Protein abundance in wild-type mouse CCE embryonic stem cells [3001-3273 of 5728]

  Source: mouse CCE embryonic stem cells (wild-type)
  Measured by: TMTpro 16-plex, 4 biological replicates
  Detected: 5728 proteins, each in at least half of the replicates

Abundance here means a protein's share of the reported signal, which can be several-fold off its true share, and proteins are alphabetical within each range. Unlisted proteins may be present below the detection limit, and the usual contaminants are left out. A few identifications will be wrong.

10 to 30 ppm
{"Symbol": "Aars2", "Description": "Alanine--tRNA ligase, mitochondrial"}
{"Symbol": "Acyp1", "Description": "Acylphosphatase-1"}
{"Symbol": "Adat1", "Description": "tRNA-specific adenosine deaminase 1"}
{"Symbol": "Adnp", "Description": "Activity-dependent neuroprotector homeobox protein"}
{"Symbol": "Adprs", "Description": "ADP-ribosylhydrolase ARH3"}
{"Symbol": "Ago1", "Description": "Protein argonaute-1"}
{"Symbol": "Akt1", "Description": "RAC-alpha serine/threonine-protein kinase"}
{"Symbol": "Akt1s1", "Description": "Proline-rich AKT1 substrate 1"}
{"Symbol": "Akt2", "Description": "RAC-beta serine/threonine-protein kinase"}
{"Symbol": "Apoo", "Description": "MICOS complex subunit Mic26"}
{"Symbol": "Arfgap3", "Description": "ADP-ribosylation factor GTPase-activating protein 3"}
{"Symbol": "Arhgap35", "Description": "Rho GTPase-activating protein 35"}
{"Symbol": "Ark2n", "Description": "Protein ARK2N"}
{"Symbol": "Arpc5l", "Description": "Actin-related protein 2/3 complex subunit 5-like protein"}
{"Symbol": "As3mt", "Description": "Arsenite methyltransferase"}
{"Symbol": "Ascc1", "Description": "Activating signal cointegrator 1 complex subunit 1"}
{"Symbol": "Ascc3", "Description": "Activating signal cointegrator 1 complex subunit 3"}
{"Symbol": "Asf1b", "Description": "Histone chaperone ASF1B"}
{"Symbol": "Ate1", "Description": "Arginyl-tRNA--protein transferase 1"}
{"Symbol": "Bag1", "Description": "BAG family molecular chaperone regulator 1"}
{"Symbol": "Bcl10", "Description": "B-cell lymphoma/leukemia 10"}
{"Symbol": "Bcs1l", "Description": "Mitochondrial chaperone BCS1"}
{"Symbol": "Braf", "Description": "Serine/threonine-protein kinase B-raf"}
{"Symbol": "Capns1", "Description": "Calpain small subunit 1"}
{"Symbol": "Ccdc167", "Description": "Coiled-coil domain-containing protein 167"}
{"Symbol": "Ccdc43", "Description": "Coiled-coil domain-containing protein 43"}
{"Symbol": "Ccdc88c", "Description": "Protein Daple"}
{"Symbol": "Cd38", "Description": "ADP-ribosyl cyclase/cyclic ADP-ribose hydrolase 1"}
{"Symbol": "Cdc40", "Description": "Pre-mRNA-processing factor 17"}
{"Symbol": "Cep170", "Description": "Centrosomal protein of 170 kDa"}
{"Symbol": "Cert1", "Description": "Ceramide transfer protein"}
{"Symbol": "Cetn2", "Description": "Centrin-2"}
{"Symbol": "Chd1l", "Description": "Chromodomain-helicase-DNA-binding protein 1-like"}
{"Symbol": "Cisd2", "Description": "CDGSH iron-sulfur domain-containing protein 2"}
{"Symbol": "Ckap2", "Description": "Cytoskeleton-associated protein 2"}
{"Symbol": "Clec16a", "Description": "Protein CLEC16A"}
{"Symbol": "Cnnm2", "Description": "Metal transporter CNNM2"}
{"Symbol": "Cnot9", "Description": "CCR4-NOT transcription complex subunit 9"}
{"Symbol": "Cog3", "Description": "Conserved oligomeric Golgi complex subunit 3"}
{"Symbol": "Commd2", "Description": "COMM domain-containing protein 2"}
{"Symbol": "Cope", "Description": "Coatomer subunit epsilon"}
{"Symbol": "Cops7b", "Description": "COP9 signalosome complex subunit 7b"}
{"Symbol": "Cox14", "Description": "Cytochrome c oxidase assembly protein COX14"}
{"Symbol": "Cox5b", "Description": "Cytochrome c oxidase subunit 5B, mitochondrial"}
{"Symbol": "Cpped1", "Description": "Serine/threonine-protein phosphatase CPPED1"}
{"Symbol": "Cpt2", "Description": "Carnitine O-palmitoyltransferase 2, mitochondrial"}
{"Symbol": "Csad", "Description": "Cysteine sulfinic acid decarboxylase"}
{"Symbol": "Ctcf", "Description": "Transcriptional repressor CTCF"}
{"Symbol": "Ctu2", "Description": "Cytoplasmic tRNA 2-thiolation protein 2"}
{"Symbol": "Dap3", "Description": "Small ribosomal subunit protein mS29"}
{"Symbol": "Daxx", "Description": "Death domain-associated protein 6"}
{"Symbol": "Dbn1", "Description": "Drebrin"}
{"Symbol": "Dbr1", "Description": "Lariat debranching enzyme"}
{"Symbol": "Dcaf7", "Description": "DDB1- and CUL4-associated factor 7"}
{"Symbol": "Dcun1d1", "Description": "DCN1-like protein 1"}
{"Symbol": "Ddx41", "Description": "Probable ATP-dependent RNA helicase DDX41"}
{"Symbol": "Ddx54", "Description": "ATP-dependent RNA helicase DDX54"}
{"Symbol": "Def6", "Description": "Differentially expressed in FDCP 6"}
{"Symbol": "Desi1", "Description": "Desumoylating isopeptidase 1"}
{"Symbol": "Dhtkd1", "Description": "2-oxoadipate dehydrogenase complex component E1"}
{"Symbol": "Dmap1", "Description": "DNA methyltransferase 1-associated protein 1"}
{"Symbol": "Dmd", "Description": "Dystrophin"}
{"Symbol": "Dmxl1", "Description": "DmX-like protein 1"}
{"Symbol": "Dph7", "Description": "Diphthine methyltransferase"}
{"Symbol": "Dppa4", "Description": "Developmental pluripotency-associated protein 4"}
{"Symbol": "Dpysl2", "Description": "Dihydropyrimidinase-related protein 2"}
{"Symbol": "Dr1", "Description": "Protein Dr1"}
{"Symbol": "Dsg2", "Description": "Desmoglein-2"}
{"Symbol": "Dtl", "Description": "Denticleless protein homolog"}
{"Symbol": "Ehmt1", "Description": "Histone-lysine N-methyltransferase EHMT1"}
{"Symbol": "Elmo2", "Description": "Engulfment and cell motility protein 2"}
{"Symbol": "Emb", "Description": "Embigin"}
{"Symbol": "Ercc3", "Description": "General transcription and DNA repair factor IIH helicase/translocase subunit XPB"}
{"Symbol": "Ercc4", "Description": "DNA repair endonuclease XPF"}
{"Symbol": "Eri1", "Description": "3'-5' exoribonuclease 1"}
{"Symbol": "Ethe1", "Description": "Persulfide dioxygenase ETHE1, mitochondrial"}
{"Symbol": "Exoc6b", "Description": "Exocyst complex component 6B"}
{"Symbol": "Exosc6", "Description": "Exosome complex component MTR3"}
{"Symbol": "Faf2", "Description": "FAS-associated factor 2"}
{"Symbol": "Fam98a", "Description": "Protein FAM98A"}
{"Symbol": "Fancd2", "Description": "Fanconi anemia group D2 protein homolog"}
{"Symbol": "Fbxw8", "Description": "F-box/WD repeat-containing protein 8"}
{"Symbol": "Fdft1", "Description": "Squalene synthase"}
{"Symbol": "Fkbp2", "Description": "Peptidyl-prolyl cis-trans isomerase FKBP2"}
{"Symbol": "Fnta", "Description": "Protein farnesyltransferase/geranylgeranyltransferase type-1 subunit alpha"}
{"Symbol": "Frmd8", "Description": "FERM domain-containing protein 8"}
{"Symbol": "Fth1", "Description": "Ferritin heavy chain"}
{"Symbol": "Fto", "Description": "Alpha-ketoglutarate-dependent dioxygenase FTO"}
{"Symbol": "Gar1", "Description": "H/ACA ribonucleoprotein complex subunit 1"}
{"Symbol": "Gba1", "Description": "Lysosomal acid glucosylceramidase"}
{"Symbol": "Gemin2", "Description": "Gem-associated protein 2"}
{"Symbol": "Gfer", "Description": "FAD-linked sulfhydryl oxidase ALR"}
{"Symbol": "Glmn", "Description": "Glomulin"}
{"Symbol": "Gltp", "Description": "Glycolipid transfer protein"}
{"Symbol": "Gmnn", "Description": "Geminin"}
{"Symbol": "Gnpat", "Description": "Dihydroxyacetone phosphate acyltransferase"}
{"Symbol": "Gnpda2", "Description": "Glucosamine-6-phosphate deaminase 2"}
{"Symbol": "Gphn", "Description": "Gephyrin"}
{"Symbol": "Grk6", "Description": "G protein-coupled receptor kinase 6"}
{"Symbol": "Gtf2h1", "Description": "General transcription factor IIH subunit 1"}
{"Symbol": "Hagh", "Description": "Hydroxyacylglutathione hydrolase, mitochondrial"}
{"Symbol": "Haus4", "Description": "HAUS augmin-like complex subunit 4"}
{"Symbol": "Hltf", "Description": "Helicase-like transcription factor"}
{"Symbol": "Hook2", "Description": "Protein Hook homolog 2"}
{"Symbol": "Ice1", "Description": "Little elongation complex subunit 1"}
{"Symbol": "Inpp5b", "Description": "Type II inositol 1,4,5-trisphosphate 5-phosphatase"}
{"Symbol": "Ints11", "Description": "Integrator complex subunit 11"}
{"Symbol": "Ints8", "Description": "Integrator complex subunit 8"}
{"Symbol": "Iqgap2", "Description": "Ras GTPase-activating-like protein IQGAP2"}
{"Symbol": "Itgav", "Description": "Integrin alpha-V"}
{"Symbol": "Itpr3", "Description": "Inositol 1,4,5-trisphosphate-gated calcium channel ITPR3"}
{"Symbol": "Kank3", "Description": "KN motif and ankyrin repeat domain-containing protein 3"}
{"Symbol": "Kank4", "Description": "KN motif and ankyrin repeat domain-containing protein 4"}
{"Symbol": "Kbtbd8", "Description": "Kelch repeat and BTB domain-containing protein 8"}
{"Symbol": "Kdm6a", "Description": "Lysine-specific demethylase 6A"}
{"Symbol": "Kdsr", "Description": "3-ketodihydrosphingosine reductase"}
{"Symbol": "Kif14", "Description": "Kinesin-like protein KIF14"}
{"Symbol": "Kif20a", "Description": "Kinesin-like protein KIF20A"}
{"Symbol": "Kifbp", "Description": "KIF-binding protein"}
{"Symbol": "Klf8", "Description": "Krueppel-like factor 8"}
{"Symbol": "Kti12", "Description": "Protein KTI12 homolog"}
{"Symbol": "Ldah", "Description": "Lipid droplet-associated hydrolase"}
{"Symbol": "Lonp2", "Description": "Lon protease homolog 2, peroxisomal"}
{"Symbol": "Lrp1", "Description": "Prolow-density lipoprotein receptor-related protein 1"}
{"Symbol": "Lsm14b", "Description": "Protein LSM14 homolog B"}
{"Symbol": "Maea", "Description": "E3 ubiquitin-protein transferase MAEA"}
{"Symbol": "Mccc2", "Description": "Methylcrotonoyl-CoA carboxylase beta chain, mitochondrial"}
{"Symbol": "Med1", "Description": "Mediator of RNA polymerase II transcription subunit 1"}
{"Symbol": "Med27", "Description": "Mediator of RNA polymerase II transcription subunit 27"}
{"Symbol": "Mettl1", "Description": "tRNA (guanine-N(7)-)-methyltransferase"}
{"Symbol": "Mfge8", "Description": "Lactadherin"}
{"Symbol": "Mga", "Description": "MAX gene-associated protein"}
{"Symbol": "Mia2", "Description": "Melanoma inhibitory activity protein 2"}
{"Symbol": "Mlf2", "Description": "Myeloid leukemia factor 2"}
{"Symbol": "Mob2", "Description": "MOB kinase activator 2"}
{"Symbol": "Mpp7", "Description": "MAGUK p55 subfamily member 7"}
{"Symbol": "Mrpl17", "Description": "Large ribosomal subunit protein bL17m"}
{"Symbol": "Mrpl41", "Description": "Large ribosomal subunit protein mL41"}
{"Symbol": "Msmo1", "Description": "Methylsterol monooxygenase 1"}
{"Symbol": "Mtcl3", "Description": "Microtubule cross-linking factor 3"}
{"Symbol": "Mto1", "Description": "5-taurinomethyluridine-[tRNA] synthase subunit MTO1, mitochondrial"}
{"Symbol": "Myd88", "Description": "Myeloid differentiation primary response protein MyD88"}
{"Symbol": "Myl6b", "Description": "Myosin light chain 6B"}
{"Symbol": "Myorg", "Description": "Myogenesis-regulating glycosidase"}
{"Symbol": "Nadk2", "Description": "NAD kinase 2, mitochondrial"}
{"Symbol": "Naxd", "Description": "ATP-dependent (S)-NAD(P)H-hydrate dehydratase"}
{"Symbol": "Ncapd3", "Description": "Condensin-2 complex subunit D3"}
{"Symbol": "Ncoa3", "Description": "Nuclear receptor coactivator 3"}
{"Symbol": "Ncoa5", "Description": "Nuclear receptor coactivator 5"}
{"Symbol": "Ndufa12", "Description": "NADH dehydrogenase [ubiquinone] 1 alpha subcomplex subunit 12"}
{"Symbol": "Ndufs6", "Description": "NADH dehydrogenase [ubiquinone] iron-sulfur protein 6, mitochondrial"}
{"Symbol": "Nelfe", "Description": "Negative elongation factor E"}
{"Symbol": "Nnt", "Description": "NAD(P) transhydrogenase, mitochondrial"}
{"Symbol": "Nom1", "Description": "Nucleolar MIF4G domain-containing protein 1"}
{"Symbol": "Nrbp1", "Description": "Nuclear receptor-binding protein"}
{"Symbol": "Nsrp1", "Description": "Nuclear speckle splicing regulatory protein 1"}
{"Symbol": "Nt5c", "Description": "5'(3')-deoxyribonucleotidase, cytosolic type"}
{"Symbol": "Nudt2", "Description": "Bis(5'-nucleosyl)-tetraphosphatase [asymmetrical]"}
{"Symbol": "Nxn", "Description": "Nucleoredoxin"}
{"Symbol": "Orc2", "Description": "Origin recognition complex subunit 2"}
{"Symbol": "Paip1", "Description": "Polyadenylate-binding protein-interacting protein 1"}
{"Symbol": "Papolg", "Description": "Poly(A) polymerase gamma"}
{"Symbol": "Patl1", "Description": "Protein PAT1 homolog 1"}
{"Symbol": "Pawr", "Description": "PRKC apoptosis WT1 regulator protein"}
{"Symbol": "Pcid2", "Description": "PCI domain-containing protein 2"}
{"Symbol": "Pcm1", "Description": "Pericentriolar material 1 protein"}
{"Symbol": "Pcyox1", "Description": "Prenylcysteine oxidase 1"}
{"Symbol": "Pde12", "Description": "2',5'-phosphodiesterase 12"}
{"Symbol": "Pdhx", "Description": "Pyruvate dehydrogenase protein X component, mitochondrial"}
{"Symbol": "Peg10", "Description": "Retrotransposon-derived protein PEG10"}
{"Symbol": "Pex5", "Description": "Peroxisomal targeting signal 1 receptor"}
{"Symbol": "Pfn2", "Description": "Profilin-2"}
{"Symbol": "Phf10", "Description": "PHD finger protein 10"}
{"Symbol": "Phf23", "Description": "PHD finger protein 23"}
{"Symbol": "Phyhipl", "Description": "Phytanoyl-CoA hydroxylase-interacting protein-like"}
{"Symbol": "Pir", "Description": "Pirin"}
{"Symbol": "Pla2g15", "Description": "Lysosomal phospholipase A and acyltransferase"}
{"Symbol": "Pls3", "Description": "Plastin-3"}
{"Symbol": "Polr1e", "Description": "DNA-directed RNA polymerase I subunit RPA49"}
{"Symbol": "Polr2m", "Description": "DNA-directed RNA polymerase II subunit GRINL1A"}
{"Symbol": "Pom121", "Description": "Nuclear envelope pore membrane protein POM 121"}
{"Symbol": "Prpf18", "Description": "Pre-mRNA-splicing factor 18"}
{"Symbol": "Ptges2", "Description": "Prostaglandin E synthase 2"}
{"Symbol": "Ptma", "Description": "Prothymosin alpha"}
{"Symbol": "Ptpn6", "Description": "Tyrosine-protein phosphatase non-receptor type 6"}
{"Symbol": "Pus7l", "Description": "Pseudouridylate synthase PUS7L"}
{"Symbol": "Pwwp3a", "Description": "PWWP domain-containing DNA repair factor 3A"}
{"Symbol": "Q8C5K5", "Description": "Uncharacterized protein CXorf38 homolog"}
{"Symbol": "Q91WD4", "Description": "UPF0415 protein C7orf25 homolog"}
{"Symbol": "Q91WE4", "Description": "UPF0729 protein C18orf32 homolog"}
{"Symbol": "Rab3gap1", "Description": "Rab3 GTPase-activating protein catalytic subunit"}
{"Symbol": "Rab3gap2", "Description": "Rab3 GTPase-activating protein non-catalytic subunit"}
{"Symbol": "Rabl6", "Description": "Rab-like protein 6"}
{"Symbol": "Ralbp1", "Description": "RalA-binding protein 1"}
{"Symbol": "Rbbp9", "Description": "Serine hydrolase RBBP9"}
{"Symbol": "Rbm15", "Description": "RNA-binding protein 15"}
{"Symbol": "Rbms1", "Description": "RNA-binding motif, single-stranded-interacting protein 1"}
{"Symbol": "Recql", "Description": "ATP-dependent DNA helicase Q1"}
{"Symbol": "Rex1bd", "Description": "Required for excision 1-B domain-containing protein"}
{"Symbol": "Rhov", "Description": "Rho-related GTP-binding protein RhoV"}
{"Symbol": "Ring1", "Description": "E3 ubiquitin-protein ligase RING1"}
{"Symbol": "Ripk3", "Description": "Receptor-interacting serine/threonine-protein kinase 3"}
{"Symbol": "Rnaseh2c", "Description": "Ribonuclease H2 subunit C"}
{"Symbol": "Ror2", "Description": "Tyrosine-protein kinase transmembrane receptor ROR2"}
{"Symbol": "Rpl7l1", "Description": "Large ribosomal subunit protein uL30-like 1"}
{"Symbol": "Rpp38", "Description": "Ribonuclease P protein subunit p38"}
{"Symbol": "Rprd2", "Description": "Regulation of nuclear pre-mRNA domain-containing protein 2"}
{"Symbol": "Rps19bp1", "Description": "Active regulator of SIRT1"}
{"Symbol": "Rrn3", "Description": "RNA polymerase I-specific transcription initiation factor RRN3"}
{"Symbol": "Rsrc2", "Description": "Arginine/serine-rich coiled-coil protein 2"}
{"Symbol": "Sass6", "Description": "Spindle assembly abnormal protein 6 homolog"}
{"Symbol": "Scyl1", "Description": "N-terminal kinase-like protein"}
{"Symbol": "Sdf4", "Description": "45 kDa calcium-binding protein"}
{"Symbol": "Sec16a", "Description": "Protein transport protein Sec16A"}
{"Symbol": "Sel1l", "Description": "Protein sel-1 homolog 1"}
{"Symbol": "Setx", "Description": "Probable helicase senataxin"}
{"Symbol": "Sfswap", "Description": "Splicing factor, suppressor of white-apricot homolog"}
{"Symbol": "Sh3glb2", "Description": "Endophilin-B2"}
{"Symbol": "Shcbp1", "Description": "SHC SH2 domain-binding protein 1"}
{"Symbol": "Slc8a3", "Description": "Sodium/calcium exchanger 3"}
{"Symbol": "Slmap", "Description": "Sarcolemmal membrane-associated protein"}
{"Symbol": "Smad2", "Description": "Mothers against decapentaplegic homolog 2"}
{"Symbol": "Smap2", "Description": "Stromal membrane-associated protein 2"}
{"Symbol": "Snx4", "Description": "Sorting nexin-4"}
{"Symbol": "Spart", "Description": "Spartin"}
{"Symbol": "Spc24", "Description": "Kinetochore protein Spc24"}
{"Symbol": "Sri", "Description": "Sorcin"}
{"Symbol": "Stam2", "Description": "Signal transducing adapter molecule 2"}
{"Symbol": "Strn3", "Description": "Striatin-3"}
{"Symbol": "Suds3", "Description": "Sin3 histone deacetylase corepressor complex component SDS3"}
{"Symbol": "Sun1", "Description": "SUN domain-containing protein 1"}
{"Symbol": "Taco1", "Description": "Translational activator of cytochrome c oxidase 1"}
{"Symbol": "Tada3", "Description": "Transcriptional adapter 3"}
{"Symbol": "Tarbp2", "Description": "RISC-loading complex subunit TARBP2"}
{"Symbol": "Tbc1d17", "Description": "TBC1 domain family member 17"}
{"Symbol": "Tfip11", "Description": "Tuftelin-interacting protein 11"}
{"Symbol": "Thoc6", "Description": "THO complex subunit 6 homolog"}
{"Symbol": "Timm10", "Description": "Mitochondrial import inner membrane translocase subunit Tim10"}
{"Symbol": "Tle5", "Description": "TLE family member 5"}
{"Symbol": "Tm9sf3", "Description": "Transmembrane 9 superfamily member 3"}
{"Symbol": "Tmem109", "Description": "Voltage-gated monoatomic cation channel TMEM109"}
{"Symbol": "Tmem126a", "Description": "Transmembrane protein 126A"}
{"Symbol": "Tmem43", "Description": "Transmembrane protein 43"}
{"Symbol": "Tmod2", "Description": "Tropomodulin-2"}
{"Symbol": "Tns1", "Description": "Tensin-1"}
{"Symbol": "Toe1", "Description": "Target of EGR1 protein 1"}
{"Symbol": "Tollip", "Description": "Toll-interacting protein"}
{"Symbol": "Tonsl", "Description": "Tonsoku-like protein"}
{"Symbol": "Tpd52", "Description": "Tumor protein D52"}
{"Symbol": "Tppp3", "Description": "Tubulin polymerization-promoting protein family member 3"}
{"Symbol": "Tram1", "Description": "Translocating chain-associated membrane protein 1"}
{"Symbol": "Trir", "Description": "Telomerase RNA component interacting RNase"}
{"Symbol": "Trmt11", "Description": "tRNA (guanine(10)-N(2))-methyltransferase TRMT11"}
{"Symbol": "Tulp3", "Description": "Tubby-related protein 3"}
{"Symbol": "Txndc9", "Description": "Thioredoxin domain-containing protein 9"}
{"Symbol": "Ufc1", "Description": "Ubiquitin-fold modifier-conjugating enzyme 1"}
{"Symbol": "Uqcrh", "Description": "Cytochrome b-c1 complex subunit 6, mitochondrial"}
{"Symbol": "Usp34", "Description": "Ubiquitin carboxyl-terminal hydrolase 34"}
{"Symbol": "Utp14a", "Description": "U3 small nucleolar RNA-associated protein 14 homolog A"}
{"Symbol": "Vma22", "Description": "Vacuolar ATPase assembly protein VMA22"}
{"Symbol": "Vwa8", "Description": "von Willebrand factor A domain-containing protein 8"}
{"Symbol": "Wdr33", "Description": "pre-mRNA 3' end processing protein WDR33"}
{"Symbol": "Wdr55", "Description": "WD repeat-containing protein 55"}
{"Symbol": "Xrn1", "Description": "5'-3' exoribonuclease 1"}
{"Symbol": "Ylpm1", "Description": "YLP motif-containing protein 1"}
{"Symbol": "Yrdc", "Description": "Threonylcarbamoyl-AMP synthase"}
{"Symbol": "Zc2hc1a", "Description": "Zinc finger C2HC domain-containing protein 1A"}
{"Symbol": "Zfhx2", "Description": "Zinc finger homeobox protein 2"}
{"Symbol": "Zfp37", "Description": "Zinc finger protein 37"}
{"Symbol": "Znf263", "Description": "Zinc finger protein 263"}
{"Symbol": "Znf281", "Description": "Zinc finger protein 281"}
{"Symbol": "Znf423", "Description": "Zinc finger protein 423"}
{"Symbol": "Znf516", "Description": "Zinc finger protein 516"}